## SNTA1 – Uncharacterized protein in Gallus gallus [A0A1D5NUR5]

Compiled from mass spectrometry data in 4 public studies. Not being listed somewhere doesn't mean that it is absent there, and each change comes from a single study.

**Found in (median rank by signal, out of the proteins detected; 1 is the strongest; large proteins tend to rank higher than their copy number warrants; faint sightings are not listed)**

- breast muscle — #270 of 1300 (1 study)
- chondrogenic micromass culture — #2900 of 5900 (1 study)

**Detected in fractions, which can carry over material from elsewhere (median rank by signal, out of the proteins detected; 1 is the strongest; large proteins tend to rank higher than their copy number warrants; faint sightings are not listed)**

- pectoralis major muscle, sarcoplasmic reticulum — #360 of 1700 (1 study)

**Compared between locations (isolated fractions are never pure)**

- Gallus gallus embryo cells; migrasomes (collagen) vs cell body: 3.3-fold higher (n=3)
- Gallus gallus embryo cells; migrasomes (trypsin) vs cell body: 2.5-fold higher (n=2)